Calcineurin like EF-hand protein 1 (CHP1) in Chlorocebus sabaeus

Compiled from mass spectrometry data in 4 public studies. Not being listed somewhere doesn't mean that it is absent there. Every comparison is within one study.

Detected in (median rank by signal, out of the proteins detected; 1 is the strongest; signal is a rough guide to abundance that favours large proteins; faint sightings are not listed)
* COS-7 cells [#1200 of 7900 (1 study)]
* Vero E6 cells [#2000 of 5100 (2 studies)]
* Vero E6 cells (Chlorocebus sabaeus with Severe acute respiratory syndrome coronavirus 2) [#1900 of 4400 (3 studies, 1600 to 2100)]